**PPP1R14C (Protein phosphatase 1 regulatory subunit 14C), Homo sapiens**

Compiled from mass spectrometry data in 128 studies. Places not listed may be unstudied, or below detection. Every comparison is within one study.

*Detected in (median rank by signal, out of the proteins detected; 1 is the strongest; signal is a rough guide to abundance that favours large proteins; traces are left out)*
LGG275 astrocytoma cells; no. 280 of 5300 (1 study)
epidermis; no. 720 of 2400 (2 studies)
iPSC-derived cardiomyocytes; no. 1500 of 6000 (3 studies, 1400 to 2200)
skin organoid epidermis; no. 1700 of 7100 (1 study)
interventricular septum; no. 1600 of 5400 (1 study)
left atrial appendage; no. 1100 of 2200 (1 study)
left ventricle; no. 1800 of 5600 (4 studies, 1500 to 2800)
amnion; no. 1100 of 2100 (1 study)
epidermis of skin equivalent; no. 1600 of 3700 (1 study)
ABC-1 cells; no. 1500 of 3300 (1 study)
iPSC-derived midbrain dopaminergic neurons; no. 2300 of 6800 (2 studies, 1400 to 3200)
cardiac organoids; no. 2100 of 5200 (2 studies, 1700 to 2500)
skin; no. 2000 of 4500 (2 studies, 1300 to 2600)
bronchial epithelial cells; no. 2200 of 5500 (1 study)
left ventricle myocardium; no. 1600 of 2800 (1 study)
left atrium; no. 2300 of 5300 (1 study)
right atrial appendage; no. 2000 of 3900 (1 study)
bronchial epithelial cells (Homo sapiens with Severe acute respiratory syndrome-related coronavirus); no. 2400 of 5400 (1 study)
skeletal muscle; no. 2000 of 3800 (4 studies, 1300 to 2600)
right atrium; no. 2400 of 5200 (2 studies, 2200 to 2500)
head and neck squamous cell carcinoma tumor; no. 3200 of 9200 (1 study)
HBEC3-KT cells; no. 2300 of 4600 (1 study)
stem cell-derived cardiomyocyte aggregates; no. 2100 of 4000 (1 study)
microglia; no. 2900 of 7200 (1 study)
cardiac microtissue; no. 2000 of 3300 (1 study)
heart left ventricle; no. 2600 of 5600 (2 studies, 1400 to 3900)
bronchial epithelial cells (Homo sapiens with Severe acute respiratory syndrome coronavirus 2); no. 2600 of 5400 (1 study)
heart; no. 2400 of 4300 (2 studies, 2200 to 2600)
T-REx-293 cells; no. 3700 of 8900 (1 study)
cultured breast cell line; no. 3300 of 6900 (1 study)
Flp-In 293 cells; no. 3500 of 7700 (1 study)
hippocampus; no. 3000 of 5300 (1 study)
HCT116 cells; no. 3200 of 5900 (3 studies, 2800 to 7000)
HEK293T cells; no. 3300 of 6300 (9 studies, middle half 3000 to 3700)
CA1 region of hippocampus; no. 3100 of 5300 (1 study)
pluripotent stem cell-derived neurons; no. 2700 of 4100 (1 study)
entorhinal cortex; no. 3000 of 4800 (1 study)
QBI-293 cells; no. 3600 of 7000 (1 study)
perirhinal cortex; no. 3100 of 4900 (1 study)
HEK293 Flp-In cells; no. 4100 of 8400 (1 study)
HEK293 cells; no. 3900 of 7200 (21 studies, middle half 2800 to 4400)
hippocampal graft (Homo sapiens with Mus musculus); no. 4100 of 7600 (1 study)
medulloblastoma; no. 4200 of 8200 (1 study)
cortical organoids; no. 3300 of 4800 (1 study)
medulloblastoma tumor; no. 4300 of 8300 (1 study)
HaCaT cells; no. 4500 of 9000 (2 studies, 4400 to 4600)
MCF10A cells; no. 4200 of 7400 (3 studies, 4100 to 4700)
SK-MEL-28 cells; no. 5200 of 11000 (1 study)
white matter; no. 4200 of 6900 (1 study)
K562 cells; no. 4600 of 6800 (4 studies, 1400 to 5300)
iPSC-derived neuronal cells; no. 4900 of 7600 (1 study)
U2OS cells; no. 5100 of 7800 (6 studies, 2100 to 5300)
U-87 MG cells; no. 5100 of 7400 (1 study)
induced neurons; no. 5400 of 8000 (2 studies, 4200 to 6600)
MDA-MB-468 cells; no. 6500 of 11000 (1 study)
1321N1 cells; no. 7400 of 11000 (1 study)
Merkel cell carcinoma xenograft tumor (Homo sapiens with Mus musculus); no. 7400 of 11000 (1 study)

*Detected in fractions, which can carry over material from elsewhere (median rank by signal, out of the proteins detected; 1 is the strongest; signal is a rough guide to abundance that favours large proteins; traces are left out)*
iPSC-derived motor neurons, synaptosomes; no. 510 of 3300 (1 study)

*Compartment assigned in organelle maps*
cytosol; U2OS cells, HEK293 cells, CFBE41o- cells
cytosol, including cytoskeleton; U251 cells

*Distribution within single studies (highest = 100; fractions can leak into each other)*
HCC1954 cells 100, HCC70 cells 92, SK-BR-3 cells 57, HCC1937 cells 54, down to BT-549 cells 15
HCC1143 cells 100, SUM149PT cells 75, BT-20 cells 31, HCC38 cells 18, down to MCF7 cells 7
HCC1937 cells 100, HCC1599 cells 84, SUM185PE cells 79, MDA-MB-468 cells 78, down to HCC2157 cells 10
Kasumi-2 cells 100, 380 cells 96, COG-LL-402h cells 90, ALL-PO cells 76, down to DND-41 cells 6
CAL-33 cells 100, HEK293T cells 31

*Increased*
gemcitabine (20 nM, 24 h) vs untreated [human A375 melanoma cells]: 2.1x (n=3)
embryoid body differentiation vs undifferentiated stem cells [embryoid bodies differentiated from human H9 embryonic stem cells vs human H9 embryonic stem cells]: 2.8x (n=3)
YRDC knockdown vs control knockdown, both in high threonine medium [human GSC456 glioblastoma stem cells]: 2.5x (n=4)
chloroquine vs untreated, both DDI2 knockout [human Hap1 cells]: 2.3x (n=2)
DMAC1 knockout vs wild type [human HEK293T cells]: 2.3x (n=3)
NDUFA8 knockout vs wild type [human HEK293T cells]: 1.7x (n=3)
TIMMDC1 knockout vs wild type [human HEK293T cells]: 1.6x (n=3)
ATP5PD knockout vs wild type [human HEK293T cells]: 1.6x (n=3)
PHD2 and GSTP1 double knockout vs control [human HT29 colorectal cancer cells]: 1.9x (n=3)
9 days of differentiation vs undifferentiated iPSCs [human iPSC-derived NGN2-induced glial-free excitatory neurons (igNeurons) differentiated from iPSCs]: quantified only in Day 9 (n=3)
day 21 vs day 15 of differentiation [human iPSC-derived NGN2-induced glial-free excitatory neurons (igNeurons) differentiated from iPSCs]: 1.7x (n=3)
day 40 neurons vs undifferentiated iPSCs [human iPSC-derived NGN2-induced glial-free excitatory neurons (igNeurons) differentiated from iPSCs]: quantified only in Day 40 (n=3)
day 60 vs day 5 of maturation, cTnC D65A mutant [human iPSC-derived cardiomyocytes]: quantified only in D65A day 60 flat (n=3)
TGF-β for 48 h (samples labelled tgfb_2ug) vs untreated [primary human kidney proximal tubular epithelial cells (hTECs) expanded in culture]: 2.4x (n=3)
squamous cell carcinoma vs adenocarcinoma [early-stage non-small cell lung cancer tumours]: 2.3x (n=32)
neural progenitor cells vs pluripotent stem cells [neural progenitor cells differentiated from human induced pluripotent stem cells vs human induced pluripotent stem cells]: quantified only in NPC (n=6)
etoposide-resistant WERI-ETOR vs parental WERI-RB1 [human WERI-RB1 retinoblastoma cells]: quantified only in WERI-ETOR (n=5)

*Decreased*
22Rv1 prostate cancer cells vs benign RWPE-1 cells, both in MEM [human 22Rv1 prostate cancer cells vs human RWPE-1 benign prostate epithelial cells]: quantified only in RWPE-1 MEM (n=3)
invasive carcinoma vs FOXJ1-negative epithelium [laser-microdissected epithelial cells from human fallopian tube lesions and high-grade serous carcinoma]: 2.1x (n=6)
gefitinib-resistant HCC827/GR vs parental HCC827 [human HCC827 lung adenocarcinoma cells]: 1.9x (n=3)
MG132 vs DMSO in complete medium [human HEK293T cells]: 1.9x (n=4)
MLN4924 vs DMSO in complete medium [human HEK293T cells]: 1.8x (n=4)
MG132 vs DMSO in cysteine-free medium [human HEK293T cells]: 1.9x (n=4)
iPSC 201B7 vs parental dermal fibroblasts [human induced pluripotent stem cells 201B7 vs human dermal fibroblasts HDF1388 in culture]: quantified only in Fibroblasts (n=3)
lesional psoriasis skin vs healthy control skin [laser-microdissected inner epidermis (excluding stratum corneum) of human skin biopsies]: 2x (n=8)
LNCaP prostate cancer cells vs benign RWPE-1 cells, both in MEM [human LNCaP prostate cancer cells vs human RWPE-1 benign prostate epithelial cells]: quantified only in RWPE-1 MEM (n=3)
large cell carcinoma vs adenocarcinoma [early-stage non-small cell lung cancer tumours]: 1.5x (n=22)
PC3 prostate cancer cells vs benign RWPE-1 cells, both in MEM [human PC3 prostate cancer cells vs human RWPE-1 benign prostate epithelial cells]: quantified only in RWPE-1 MEM (n=3)
temozolomide for 10 days vs untreated [human U251 glioblastoma cells under continuous temozolomide treatment]: 1.8x (n=5)
temozolomide for 21 days vs untreated [human U251 glioblastoma cells under continuous temozolomide treatment]: 1.5x (n=5)
TBXT-inhibiting DARPin D4 vs control DARPin E3_5, both with non-targeting sgRNA [human UM-Chor1 chordoma cells expressing Cas9]: 2.6x (n=3)
TBXT-inhibiting DARPin D4 vs control DARPin E3_5, both with IGFBP3 knockout [human UM-Chor1 chordoma cells expressing Cas9]: 2.6x (n=3)

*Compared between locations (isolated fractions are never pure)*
FOXJ1-positive vs FOXJ1-negative epithelium [laser-microdissected epithelial cells from human fallopian tube lesions and high-grade serous carcinoma]: 1.9x higher (n=25)
hiPS cells vs HEK293 cells, both carrying inducible KRAB-dCas9 [Homo sapiens]: quantified only in HEK293 (n=3)
type II vs type I fibers, before training [Homo sapiens skeletal muscle]: 2.6x higher (n=12)
type II vs type I fibers, before training [Homo sapiens skeletal muscle]: 2.1x higher (n=12)

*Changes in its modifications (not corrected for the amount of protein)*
S25 phosphorylation (Q8TAE6): MRTX1257 (72 h) vs DMSO [human NCI-H358 lung cancer cells]: 1.3x higher (n=4)
S25 phosphorylation (Q8TAE6): Salmonella infection (30 min) vs uninfected [human HCT116 cells]: 2.8x lower (n=3)
S25 phosphorylation (Q8TAE6): Salmonella infection (2 h) vs uninfected [human HCT116 cells]: 3.4x lower (n=3)
S25 phosphorylation (Q8TAE6): 10% serum (10 min) vs untreated [human ML-1 cells]: 2x lower (n=4)
S25 phosphorylation (Q8TAE6): LB-100 (4 µM, 12 h) vs untreated [human SW-480 colorectal adenocarcinoma cells]: 3.3x higher (n=4)
S25 phosphorylation (Q8TAE6): 10 µM ALGERNON (72 h) vs untreated [human U251 glioblastoma cells]: 1.8x higher (n=4)
S33 phosphorylation (Q8TAE6): MRTX1257 (72 h) vs DMSO [human NCI-H358 lung cancer cells]: 1.7x higher (n=4)